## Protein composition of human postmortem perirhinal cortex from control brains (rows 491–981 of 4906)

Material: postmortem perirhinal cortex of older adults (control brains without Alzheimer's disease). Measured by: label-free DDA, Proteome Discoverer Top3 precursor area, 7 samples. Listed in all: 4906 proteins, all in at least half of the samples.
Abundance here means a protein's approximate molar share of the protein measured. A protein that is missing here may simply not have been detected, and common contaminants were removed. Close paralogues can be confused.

gene,protein name,abundance (%)
PDE2A,"cGMP-dependent 3',5'-cyclic phosphodiesterase",0.034
COL1A1,Collagen alpha-1(I) chain,0.034
SELENBP1,Methanethiol oxidase,0.034
CORO2B,Coronin-2B,0.034
NDUFA7,NADH dehydrogenase [ubiquinone] 1 alpha subcomplex subunit 7,0.034
CCT5,T-complex protein 1 subunit epsilon,0.034
AGAP3,"Arf-GAP with GTPase, ANK repeat and PH domain-containing protein 3",0.034
G6PD,Glucose-6-phosphate 1-dehydrogenase,0.033
ATL1,Atlastin-1,0.033
EFHD2,EF-hand domain-containing protein D2,0.033
JTB,Protein JTB,0.033
DNAJC7,DnaJ homolog subfamily C member 7,0.033
ADO,2-aminoethanethiol dioxygenase,0.033
GMFB,Glia maturation factor beta,0.033
DARS1,"Aspartate--tRNA ligase, cytoplasmic",0.033
GRIPAP1,GRIP1-associated protein 1,0.033
TPM4,Tropomyosin alpha-4 chain,0.033
EIF3A,Eukaryotic translation initiation factor 3 subunit A,0.033
RPL13A,Large ribosomal subunit protein uL13,0.033
PTPA,Serine/threonine-protein phosphatase 2A activator,0.033
PCCA,"Propionyl-CoA carboxylase alpha chain, mitochondrial",0.033
AUH,"Methylglutaconyl-CoA hydratase, mitochondrial",0.033
DYNC1I1,Cytoplasmic dynein 1 intermediate chain 1,0.032
ALDH1L1,Cytosolic 10-formyltetrahydrofolate dehydrogenase,0.032
HACD3,Very-long-chain (3R)-3-hydroxyacyl-CoA dehydratase 3,0.032
NONO,Non-POU domain-containing octamer-binding protein,0.032
OGDHL,"2-oxoglutarate dehydrogenase-like, mitochondrial",0.032
NPTXR,Neuronal pentraxin receptor,0.032
DNM3,Dynamin-3,0.032
ANXA7,Annexin A7,0.032
NDUFS5,NADH dehydrogenase [ubiquinone] iron-sulfur protein 5,0.032
NDUFB7,NADH dehydrogenase [ubiquinone] 1 beta subcomplex subunit 7,0.032
PBXIP1,Pre-B-cell leukemia transcription factor-interacting protein 1,0.032
AGL,Glycogen debranching enzyme,0.032
GIT1,ARF GTPase-activating protein GIT1,0.032
GATD3B,"Glutamine amidotransferase-like class 1 domain-containing protein 3B, mitochondrial",0.032
CCT8,T-complex protein 1 subunit theta,0.032
PPT1,Palmitoyl-protein thioesterase 1,0.032
WASHC5,WASH complex subunit 5,0.032
CDH13,Cadherin-13,0.032
ALDH6A1,"Methylmalonate-semialdehyde/malonate-semialdehyde dehydrogenase [acylating], mitochondrial",0.032
LASP1,LIM and SH3 domain protein 1,0.032
PITHD1,PITH domain-containing protein 1,0.032
SCG2,Secretogranin-2,0.032
TBCB,Tubulin-folding cofactor B,0.032
ECHDC2,"Enoyl-CoA hydratase domain-containing protein 2, mitochondrial",0.031
USP14,Ubiquitin carboxyl-terminal hydrolase 14,0.031
NAXD,ATP-dependent (S)-NAD(P)H-hydrate dehydratase,0.031
DCXR,L-xylulose reductase,0.031
RPS13,Small ribosomal subunit protein uS15,0.031
PRKCSH,Glucosidase 2 subunit beta,0.031
APOA1,Apolipoprotein A-I,0.031
ATP5PO,"ATP synthase peripheral stalk subunit OSCP, mitochondrial",0.031
PLLP,Plasmolipin,0.031
LRRC47,Leucine-rich repeat-containing protein 47,0.031
ITSN1,Intersectin-1,0.031
AP3B2,AP-3 complex subunit beta-2,0.031
ANXA2,Annexin A2,0.031
NDUFB8,"NADH dehydrogenase [ubiquinone] 1 beta subcomplex subunit 8, mitochondrial",0.03
CTNNA2,Catenin alpha-2,0.03
PTPN23,Tyrosine-protein phosphatase non-receptor type 23,0.03
PRKAR2A,cAMP-dependent protein kinase type II-alpha regulatory subunit,0.03
PHACTR1,Phosphatase and actin regulator 1,0.03
ANXA11,Annexin A11,0.03
DNAJB2,DnaJ homolog subfamily B member 2,0.03
LGALS1,Galectin-1,0.03
RPS3A,Small ribosomal subunit protein eS1,0.03
UBE2L3,Ubiquitin-conjugating enzyme E2 L3,0.03
PCDH1,Protocadherin-1,0.03
AMPH,Amphiphysin,0.03
MEGF8,Multiple epidermal growth factor-like domains protein 8,0.03
HADHA,"Trifunctional enzyme subunit alpha, mitochondrial",0.03
NECAB2,N-terminal EF-hand calcium-binding protein 2,0.03
GSS,Glutathione synthetase,0.03
SNAP25,Synaptosomal-associated protein 25,0.03
PSMA7,Proteasome subunit alpha type-7,0.03
RPL18,Large ribosomal subunit protein eL18,0.03
KIAA0513,Uncharacterized protein KIAA0513,0.029
SPP1,Osteopontin,0.029
LRPPRC,"Leucine-rich PPR motif-containing protein, mitochondrial",0.029
PNMA8B,Paraneoplastic antigen-like protein 8B,0.029
KIF5C,Kinesin heavy chain isoform 5C,0.029
FN3K,Fructosamine-3-kinase,0.029
CORO1B,Coronin-1B,0.029
ESYT1,Extended synaptotagmin-1,0.029
PAFAH1B3,Platelet-activating factor acetylhydrolase IB subunit alpha1,0.029
CADM2,Cell adhesion molecule 2,0.029
CSNK2A1,Casein kinase II subunit alpha,0.029
TOM1L2,TOM1-like protein 2,0.029
GNAQ,Guanine nucleotide-binding protein G(q) subunit alpha,0.029
EPB41L1,Band 4.1-like protein 1,0.029
CST3,Cystatin-C,0.029
TTYH1,Protein tweety homolog 1,0.029
PEA15,Astrocytic phosphoprotein PEA-15,0.029
WDR37,WD repeat-containing protein 37,0.029
NUCKS1,Nuclear ubiquitous casein and cyclin-dependent kinase substrate 1,0.029
NARS1,"Asparagine--tRNA ligase, cytoplasmic",0.028
PAFAH1B1,Platelet-activating factor acetylhydrolase IB subunit beta,0.028
VGF,Neurosecretory protein VGF,0.028
FAM120A,Constitutive coactivator of PPAR-gamma-like protein 1,0.028
GRIA2,Glutamate receptor 2,0.028
PI4KA,Phosphatidylinositol 4-kinase alpha,0.028
RPL26,Large ribosomal subunit protein uL24,0.028
IGHA1,Immunoglobulin heavy constant alpha 1,0.028
USP9X,Ubiquitin carboxyl-terminal hydrolase 9X,0.028
PCBP1,Poly(rC)-binding protein 1,0.028
COL18A1,Collagen alpha-1(XVIII) chain,0.028
RPL9,Large ribosomal subunit protein uL6,0.028
SYN3,Synapsin-3,0.028
NDUFC2,NADH dehydrogenase [ubiquinone] 1 subunit C2,0.028
PRKDC,DNA-dependent protein kinase catalytic subunit,0.028
MBLAC2,Acyl-coenzyme A thioesterase MBLAC2,0.028
LONP1,"Lon protease homolog, mitochondrial",0.028
H2AX,Histone H2AX,0.028
RPS14,Small ribosomal subunit protein uS11,0.028
MAP1LC3A,Microtubule-associated protein 1 light chain 3 alpha,0.027
RPS18,Small ribosomal subunit protein uS13,0.027
AP1G1,AP-1 complex subunit gamma-1,0.027
HPRT1,Hypoxanthine-guanine phosphoribosyltransferase,0.027
HYOU1,Hypoxia up-regulated protein 1,0.027
RAB14,Ras-related protein Rab-14,0.027
RPL5,Large ribosomal subunit protein uL18,0.027
TBC1D10B,TBC1 domain family member 10B,0.027
RAP1B,Ras-related protein Rap-1b,0.027
BSG,Basigin,0.027
CYRIB,CYFIP-related Rac1 interactor B,0.027
NADK2,"NAD kinase 2, mitochondrial",0.027
MACF1,"Microtubule-actin cross-linking factor 1, isoforms 1/2/3/4/5",0.027
DLAT,"Dihydrolipoyllysine-residue acetyltransferase component of pyruvate dehydrogenase complex, mitochondrial",0.027
PIN1,Peptidyl-prolyl cis-trans isomerase NIMA-interacting 1,0.027
ARPC1A,Actin-related protein 2/3 complex subunit 1A,0.027
HP,Haptoglobin,0.027
AKR1B1,Aldo-keto reductase family 1 member B1,0.027
GRIN1,"Glutamate receptor ionotropic, NMDA 1",0.026
CORO1C,Coronin-1C,0.026
RPS17,Small ribosomal subunit protein eS17,0.026
RPL3,Large ribosomal subunit protein uL3,0.026
CTTN,Src substrate cortactin,0.026
SEPTIN8,Septin-8,0.026
KRAS,GTPase KRas,0.026
WDR7,WD repeat-containing protein 7,0.026
FLNA,Filamin-A,0.026
RPS24,Small ribosomal subunit protein eS24,0.026
DST,Dystonin,0.026
CTBP1,C-terminal-binding protein 1,0.026
SLC30A3,Probable proton-coupled zinc antiporter SLC30A3,0.026
RTN1,Reticulon-1,0.026
GARS1,Glycine--tRNA ligase,0.026
FBXO2,F-box only protein 2,0.026
MPP2,MAGUK p55 subfamily member 2,0.026
GAS7,Growth arrest-specific protein 7,0.026
DNAJC11,DnaJ homolog subfamily C member 11,0.026
MINK1,Misshapen-like kinase 1,0.026
SLC44A2,Choline transporter-like protein 2,0.026
ARVCF,Splicing regulator ARVCF,0.026
RYR2,Ryanodine receptor 2,0.026
SYNPR,Synaptoporin,0.026
RPL14,Large ribosomal subunit protein eL14,0.026
NDRG2,Protein NDRG2,0.026
GRB2,Growth factor receptor-bound protein 2,0.026
TPPP3,Tubulin polymerization-promoting protein family member 3,0.026
MTHFD1,"C-1-tetrahydrofolate synthase, cytoplasmic",0.025
CYB5B,Cytochrome b5 type B,0.025
CRYL1,Lambda-crystallin homolog,0.025
PRPS1,Ribose-phosphate pyrophosphokinase 1,0.025
CNRIP1,CB1 cannabinoid receptor-interacting protein 1,0.025
RPL28,Large ribosomal subunit protein eL28,0.025
CAPZA1,F-actin-capping protein subunit alpha-1,0.025
RPS16,Small ribosomal subunit protein uS9,0.025
KIF1A,Kinesin-like protein KIF1A,0.025
SAMM50,Sorting and assembly machinery component 50 homolog,0.025
EEF2,Elongation factor 2,0.025
IQSEC2,IQ motif and SEC7 domain-containing protein 2,0.025
AKR1A1,Aldo-keto reductase family 1 member A1,0.025
GNAZ,Guanine nucleotide-binding protein G(z) subunit alpha,0.025
AK3,"GTP:AMP phosphotransferase AK3, mitochondrial",0.025
ITCH,E3 ubiquitin-protein ligase Itchy homolog,0.025
PSMC6,26S proteasome regulatory subunit 10B,0.025
GPRIN1,G protein-regulated inducer of neurite outgrowth 1,0.025
ELP1,Elongator complex protein 1,0.025
CRIP2,Cysteine-rich protein 2,0.025
PPFIA2,Liprin-alpha-2,0.025
CDK5,Cyclin-dependent kinase 5,0.025
CDS2,Phosphatidate cytidylyltransferase 2,0.024
ATP2B3,Plasma membrane calcium-transporting ATPase 3,0.024
MAP2K1,Dual specificity mitogen-activated protein kinase kinase 1,0.024
HNRNPUL2,Heterogeneous nuclear ribonucleoprotein U-like protein 2,0.024
YWHAB,14-3-3 protein beta/alpha,0.024
UBE2O,(E3-independent) E2 ubiquitin-conjugating enzyme,0.024
NBEA,Neurobeachin,0.024
DDAH2,Putative hydrolase DDAH2,0.024
CHCHD6,MICOS complex subunit MIC25,0.024
GPR37L1,G-protein coupled receptor 37-like 1,0.024
ME3,"NADP-dependent malic enzyme, mitochondrial",0.024
MAT2A,S-adenosylmethionine synthase isoform type-2,0.024
RPSA,Small ribosomal subunit protein uS2,0.024
VPS13C,Intermembrane lipid transfer protein VPS13C,0.024
PSMA1,Proteasome subunit alpha type-1,0.024
NDUFA10,"NADH dehydrogenase [ubiquinone] 1 alpha subcomplex subunit 10, mitochondrial",0.024
PAFAH1B2,Platelet-activating factor acetylhydrolase IB subunit alpha2,0.024
GAD2,Glutamate decarboxylase 2,0.024
PAICS,Bifunctional phosphoribosylaminoimidazole carboxylase/phosphoribosylaminoimidazole succinocarboxamide synthetase,0.024
DLG3,Disks large homolog 3,0.024
PTK2B,Protein-tyrosine kinase 2-beta,0.024
MYADM,Myeloid-associated differentiation marker,0.024
RPL15,Large ribosomal subunit protein eL15,0.024
RANBP1,Ran-specific GTPase-activating protein,0.023
UBR4,E3 ubiquitin-protein ligase UBR4,0.023
UQCRB,Cytochrome b-c1 complex subunit 7,0.023
AGRN,Agrin,0.023
TALDO1,Transaldolase,0.023
CUL4B,Cullin-4B,0.023
ATP5F1C,"ATP synthase F(1) complex subunit gamma, mitochondrial",0.023
SEC22B,Vesicle-trafficking protein SEC22b,0.023
CDC42BPB,Serine/threonine-protein kinase MRCK beta,0.023
RPL18A,Large ribosomal subunit protein eL20,0.023
TSN,Translin,0.023
FKBP2,Peptidyl-prolyl cis-trans isomerase FKBP2,0.023
PSD3,PH and SEC7 domain-containing protein 3,0.023
AK4,"Adenylate kinase 4, mitochondrial",0.023
SPTB,"Spectrin beta chain, erythrocytic",0.023
CCDC93,Coiled-coil domain-containing protein 93,0.023
ARL8B,ADP-ribosylation factor-like protein 8B,0.023
SARS1,"Serine--tRNA ligase, cytoplasmic",0.023
NAP1L4,Nucleosome assembly protein 1-like 4,0.023
PGM2,Phosphopentomutase,0.023
DCLK2,Serine/threonine-protein kinase DCLK2,0.023
GDAP1,Ganglioside-induced differentiation-associated protein 1,0.023
VPS26B,Vacuolar protein sorting-associated protein 26B,0.023
RASAL1,RasGAP-activating-like protein 1,0.023
COL6A1,Collagen alpha-1(VI) chain,0.023
MFN2,Mitofusin-2,0.023
COPA,Coatomer subunit alpha,0.023
ADH5,Alcohol dehydrogenase class-3,0.023
RPL11,Large ribosomal subunit protein uL5,0.023
FAM171B,Protein FAM171B,0.022
GLO1,Lactoylglutathione lyase,0.022
MTCH2,Mitochondrial carrier homolog 2,0.022
NUDT3,Diphosphoinositol polyphosphate phosphohydrolase 1,0.022
HSPA4,Heat shock 70 kDa protein 4,0.022
PSMC2,26S proteasome regulatory subunit 7,0.022
ATP9A,Probable phospholipid-transporting ATPase IIA,0.022
EEF1A2,Elongation factor 1-alpha 2,0.022
LCMT1,Leucine carboxyl methyltransferase 1,0.022
RPS20,Small ribosomal subunit protein uS10,0.022
ATP6V1F,V-type proton ATPase subunit F,0.022
LAMC1,Laminin subunit gamma-1,0.022
LLGL1,Lethal(2) giant larvae protein homolog 1,0.022
BAIAP2,BAR/IMD domain-containing adapter protein 2,0.022
SNX3,Sorting nexin-3,0.022
DNAJB1,DnaJ homolog subfamily B member 1,0.022
PSMB6,Proteasome subunit beta type-6,0.022
CYB5R3,NADH-cytochrome b5 reductase 3,0.022
STOM,Stomatin,0.022
VPS26A,Vacuolar protein sorting-associated protein 26A,0.022
CISD1,CDGSH iron-sulfur domain-containing protein 1,0.022
GNAI2,Guanine nucleotide-binding protein G(i) subunit alpha-2,0.022
FKBP1A,Peptidyl-prolyl cis-trans isomerase FKBP1A,0.022
SUCLA2,"Succinate--CoA ligase [ADP-forming] subunit beta, mitochondrial",0.021
GPS1,COP9 signalosome complex subunit 1,0.021
ACTR3B,Actin-related protein 3B,0.021
GNB5,Guanine nucleotide-binding protein subunit beta-5,0.021
SCN2A,Sodium channel protein type 2 subunit alpha,0.021
HEPACAM,Hepatic and glial cell adhesion molecule,0.021
RPL31,Large ribosomal subunit protein eL31,0.021
PCLO,Protein piccolo,0.021
STX7,Syntaxin-7,0.021
GRHPR,Glyoxylate reductase/hydroxypyruvate reductase,0.021
RIDA,2-iminobutanoate/2-iminopropanoate deaminase,0.021
ARFGAP1,ADP-ribosylation factor GTPase-activating protein 1,0.021
ASS1,Argininosuccinate synthase,0.021
RPL35,Large ribosomal subunit protein uL29,0.021
MTCH1,Mitochondrial carrier homolog 1,0.021
PRKRA,Interferon-inducible double-stranded RNA-dependent protein kinase activator A,0.021
CAMK2G,Calcium/calmodulin-dependent protein kinase type II subunit gamma,0.021
CRACDL,CRACD-like protein,0.021
PGLS,6-phosphogluconolactonase,0.021
WDR47,WD repeat-containing protein 47,0.021
NAPG,Gamma-soluble NSF attachment protein,0.021
SEPTIN4,Septin-4,0.021
TAP2,Antigen peptide transporter 2,0.021
RPL23,Large ribosomal subunit protein uL14,0.021
MAPRE2,Microtubule-associated protein RP/EB family member 2,0.021
PIP4K2B,Phosphatidylinositol 5-phosphate 4-kinase type-2 beta,0.021
RALA,Ras-related protein Ral-A,0.021
GNA13,Guanine nucleotide-binding protein subunit alpha-13,0.021
TOMM70,Mitochondrial import receptor subunit TOM70,0.021
DDB1,DNA damage-binding protein 1,0.02
GSR,"Glutathione reductase, mitochondrial",0.02
RPS8,Small ribosomal subunit protein eS8,0.02
STUM,Protein stum homolog,0.02
VPS18,Vacuolar protein sorting-associated protein 18 homolog,0.02
DTD1,D-aminoacyl-tRNA deacylase 1,0.02
ABR,Active breakpoint cluster region-related protein,0.02
RCN1,Reticulocalbin-1,0.02
AGAP2,"Arf-GAP with GTPase, ANK repeat and PH domain-containing protein 2",0.02
ITPR1,"Inositol 1,4,5-trisphosphate-gated calcium channel ITPR1",0.02
AAK1,AP2-associated protein kinase 1,0.02
RCN2,Reticulocalbin-2,0.02
CRYZ,Quinone oxidoreductase,0.02
PTPRN2,Receptor-type tyrosine-protein phosphatase N2,0.02
ACAA2,"3-ketoacyl-CoA thiolase, mitochondrial",0.02
AP3D1,AP-3 complex subunit delta-1,0.02
AUP1,Lipid droplet-regulating VLDL assembly factor AUP1,0.02
EEF1A1,Elongation factor 1-alpha 1,0.02
LINGO1,Leucine-rich repeat and immunoglobulin-like domain-containing nogo receptor-interacting protein 1,0.02
HSPA4L,Heat shock 70 kDa protein 4L,0.02
SNTA1,Alpha-1-syntrophin,0.02
GPHN,Gephyrin,0.02
PSMD12,26S proteasome non-ATPase regulatory subunit 12,0.02
PACS1,Phosphofurin acidic cluster sorting protein 1,0.02
OLA1,Obg-like ATPase 1,0.02
NNT,"NAD(P) transhydrogenase, mitochondrial",0.02
LAMA5,Laminin subunit alpha-5,0.02
BIN1,Myc box-dependent-interacting protein 1,0.019
UBXN6,UBX domain-containing protein 6,0.019
PEX12,Peroxisome assembly protein 12,0.019
SLC4A10,Sodium-driven chloride bicarbonate exchanger,0.019
TPI1,Triosephosphate isomerase,0.019
XPO7,Exportin-7,0.019
RPL32,Large ribosomal subunit protein eL32,0.019
EIF4G1,Eukaryotic translation initiation factor 4 gamma 1,0.019
MAOA,Amine oxidase [flavin-containing] A,0.019
FARP1,"FERM, ARHGEF and pleckstrin domain-containing protein 1",0.019
TUBB2B,Tubulin beta-2B chain,0.019
TTC7B,Tetratricopeptide repeat protein 7B,0.019
RAPGEF2,Rap guanine nucleotide exchange factor 2,0.019
ARL6IP1,ADP-ribosylation factor-like protein 6-interacting protein 1,0.019
CYRIA,CYFIP-related Rac1 interactor A,0.019
ACAT2,"Acetyl-CoA acetyltransferase, cytosolic",0.019
SRGAP3,SLIT-ROBO Rho GTPase-activating protein 3,0.019
C2CD2L,Phospholipid transfer protein C2CD2L,0.019
PSMB1,Proteasome subunit beta type-1,0.019
CASK,Peripheral plasma membrane protein CASK,0.019
GNL1,Guanine nucleotide-binding protein-like 1,0.019
ATIC,Bifunctional purine biosynthesis protein ATIC,0.019
PNPO,Pyridoxine-5'-phosphate oxidase,0.019
AP2B1,AP-2 complex subunit beta,0.019
MAP1S,Microtubule-associated protein 1S,0.019
ACTR1A,Alpha-centractin,0.019
ECH1,"Delta(3,5)-Delta(2,4)-dienoyl-CoA isomerase, mitochondrial",0.019
EXOC3,Exocyst complex component 3,0.019
NCKIPSD,NCK-interacting protein with SH3 domain,0.019
STUB1,E3 ubiquitin-protein ligase CHIP,0.019
PRKACB,cAMP-dependent protein kinase catalytic subunit beta,0.019
HIP1R,Huntingtin-interacting protein 1-related protein,0.019
TBCA,Tubulin-specific chaperone A,0.019
ACSS1,"Acetyl-coenzyme A synthetase 2-like, mitochondrial",0.019
RPL7A,Large ribosomal subunit protein eL8,0.019
TMT1A,Thiol S-methyltransferase TMT1A,0.018
RPS19,Small ribosomal subunit protein eS19,0.018
SCAMP1,Secretory carrier-associated membrane protein 1,0.018
PRKCG,Protein kinase C gamma type,0.018
NDUFS6,"NADH dehydrogenase [ubiquinone] iron-sulfur protein 6, mitochondrial",0.018
CHMP5,Charged multivesicular body protein 5,0.018
SLK,STE20-like serine/threonine-protein kinase,0.018
SRSF7,Serine/arginine-rich splicing factor 7,0.018
NCEH1,Neutral cholesterol ester hydrolase 1,0.018
GNA12,Guanine nucleotide-binding protein subunit alpha-12,0.018
CACNA2D2,Voltage-dependent calcium channel subunit alpha-2/delta-2,0.018
CACYBP,Calcyclin-binding protein,0.018
NAGK,N-acetyl-D-glucosamine kinase,0.018
DNAJA1,DnaJ homolog subfamily A member 1,0.018
STXBP5,Syntaxin-binding protein 5,0.018
TAGLN2,Transgelin-2,0.018
NDUFS8,"NADH dehydrogenase [ubiquinone] iron-sulfur protein 8, mitochondrial",0.018
C4A,Complement C4-A,0.018
SLC44A1,Choline transporter-like protein 1,0.018
PPP1R14A,Protein phosphatase 1 regulatory subunit 14A,0.018
MPC1,Mitochondrial pyruvate carrier 1,0.018
VAT1L,Synaptic vesicle membrane protein VAT-1 homolog-like,0.018
CTNND1,Catenin delta-1,0.018
TBC1D24,TBC1 domain family member 24,0.018
HTT,Huntingtin,0.018
SH3GL1,Endophilin-A2,0.018
CAMSAP3,Calmodulin-regulated spectrin-associated protein 3,0.018
PSMC1,26S proteasome regulatory subunit 4,0.018
ALAD,Delta-aminolevulinic acid dehydratase,0.018
LGALSL,Galectin-related protein,0.018
ADAP1,Arf-GAP with dual PH domain-containing protein 1,0.018
COTL1,Coactosin-like protein,0.018
SRSF2,Serine/arginine-rich splicing factor 2,0.018
VAT1,Synaptic vesicle membrane protein VAT-1 homolog,0.018
HGS,Hepatocyte growth factor-regulated tyrosine kinase substrate,0.017
MACROH2A1,Core histone macro-H2A.1,0.017
PSMD6,26S proteasome non-ATPase regulatory subunit 6,0.017
PGD,"6-phosphogluconate dehydrogenase, decarboxylating",0.017
HDHD3,Haloacid dehalogenase-like hydrolase domain-containing protein 3,0.017
HNRNPA3,Heterogeneous nuclear ribonucleoprotein A3,0.017
CAT,Catalase,0.017
CHMP6,Charged multivesicular body protein 6,0.017
P4HB,Protein disulfide-isomerase,0.017
AP2A2,AP-2 complex subunit alpha-2,0.017
CAMKV,CaM kinase-like vesicle-associated protein,0.017
KCTD12,BTB/POZ domain-containing protein KCTD12,0.017
CAMK1D,Calcium/calmodulin-dependent protein kinase type 1D,0.017
PSMA3,Proteasome subunit alpha type-3,0.017
RBX1,E3 ubiquitin-protein ligase RBX1,0.017
PGP,Glycerol-3-phosphate phosphatase,0.017
WFS1,Wolframin,0.017
CDH2,Cadherin-2,0.017
DMXL1,DmX-like protein 1,0.017
BRSK1,Serine/threonine-protein kinase BRSK1,0.017
COPS4,COP9 signalosome complex subunit 4,0.017
PMVK,Phosphomevalonate kinase,0.017
ACAT1,"Acetyl-CoA acetyltransferase, mitochondrial",0.017
MTMR2,"Phosphatidylinositol-3,5-bisphosphate 3-phosphatase MTMR2",0.017
AHSA1,Activator of 90 kDa heat shock protein ATPase homolog 1,0.017
PLXNA4,Plexin-A4,0.017
UNC13A,Protein unc-13 homolog A,0.017
ARFGAP2,ADP-ribosylation factor GTPase-activating protein 2,0.017
ARHGAP1,Rho GTPase-activating protein 1,0.017
TMEM33,Transmembrane protein 33,0.017
SEC31A,Protein transport protein Sec31A,0.017
RAD23B,UV excision repair protein RAD23 homolog B,0.017
SYT1,Synaptotagmin-1,0.017
PSMD11,26S proteasome non-ATPase regulatory subunit 11,0.017
CASKIN1,Caskin-1,0.017
GPX4,Phospholipid hydroperoxide glutathione peroxidase GPX4,0.017
RAB18,Ras-related protein Rab-18,0.017
NUMA1,Nuclear mitotic apparatus protein 1,0.017
RUVBL2,RuvB-like 2,0.017
PMP2,Myelin P2 protein,0.017
CAPN2,Calpain-2 catalytic subunit,0.017
PPP5C,Serine/threonine-protein phosphatase 5,0.016
PCBP2,Poly(rC)-binding protein 2,0.016
CSDE1,Cold shock domain-containing protein E1,0.016
VAPB,Vesicle-associated membrane protein-associated protein B/C,0.016
EPS15L1,Epidermal growth factor receptor substrate 15-like 1,0.016
ATCAY,Caytaxin,0.016
RPL35A,Large ribosomal subunit protein eL33,0.016
PSMC5,26S proteasome regulatory subunit 8,0.016
CHMP2A,Charged multivesicular body protein 2a,0.016
NFS1,Cysteine desulfurase,0.016
DKK3,Dickkopf-related protein 3,0.016
ILF3,Interleukin enhancer-binding factor 3,0.016
NFASC,Neurofascin,0.016
KCTD16,BTB/POZ domain-containing protein KCTD16,0.016
TLN1,Talin-1,0.016
RAB21,Ras-related protein Rab-21,0.016
EXOC8,Exocyst complex component 8,0.016
NCLN,BOS complex subunit NCLN,0.016
SND1,Staphylococcal nuclease domain-containing protein 1,0.016
NAPA,Alpha-soluble NSF attachment protein,0.016
STXBP3,Syntaxin-binding protein 3,0.016
ME1,NADP-dependent malic enzyme,0.016
RGS7,Regulator of G-protein signaling 7,0.016
GRM5,Metabotropic glutamate receptor 5,0.016
ACACA,Acetyl-CoA carboxylase 1,0.016
IARS2,"Isoleucine--tRNA ligase, mitochondrial",0.016
PSMB2,Proteasome subunit beta type-2,0.016
AKAP12,A-kinase anchor protein 12,0.016
TMEM163,Transmembrane protein 163,0.016
DOCK1,Dedicator of cytokinesis protein 1,0.016
YWHAH,14-3-3 protein eta,0.016
TFAM,"Transcription factor A, mitochondrial",0.016
CEP170,Centrosomal protein of 170 kDa,0.016
AMPD2,AMP deaminase 2,0.016
KHSRP,Far upstream element-binding protein 2,0.016
PRPF3,U4/U6 small nuclear ribonucleoprotein Prp3,0.016
AHCY,Adenosylhomocysteinase,0.016
ACOT9,"Acyl-coenzyme A thioesterase 9, mitochondrial",0.016
RAB5B,Ras-related protein Rab-5B,0.016
UGP2,UTP--glucose-1-phosphate uridylyltransferase,0.016
PPP2R2A,Serine/threonine-protein phosphatase 2A 55 kDa regulatory subunit B alpha isoform,0.016
GRIA3,Glutamate receptor 3,0.016
TPD52L2,Tumor protein D54,0.016
RPL34,Large ribosomal subunit protein eL34,0.016
CRAT,Carnitine O-acetyltransferase,0.016
CAP1,Adenylyl cyclase-associated protein 1,0.016
FYN,Tyrosine-protein kinase Fyn,0.015
TUBA8,Tubulin alpha-8 chain,0.015
LIMCH1,LIM and calponin homology domains-containing protein 1,0.015
ENDOD1,Endonuclease domain-containing 1 protein,0.015
PRAF2,PRA1 family protein 2,0.015
NRXN1,Neurexin-1,0.015
LGALS3,Galectin-3,0.015
SGIP1,SH3-containing GRB2-like protein 3-interacting protein 1,0.015
GSTM2,Glutathione S-transferase Mu 2,0.015
RTN4,Reticulon-4,0.015
ANLN,Anillin,0.015
GNB4,Guanine nucleotide-binding protein subunit beta-4,0.015
CRK,Adapter molecule crk,0.015
H2AC21,Histone H2A type 2-B,0.015
IARS1,"Isoleucine--tRNA ligase, cytoplasmic",0.015
WNK2,Serine/threonine-protein kinase WNK2,0.015
NRXN3,Neurexin-3,0.015
PANK4,4'-phosphopantetheine phosphatase,0.015
EHD3,EH domain-containing protein 3,0.015
RPS5,Small ribosomal subunit protein uS7,0.015
FN3KRP,Ketosamine-3-kinase,0.015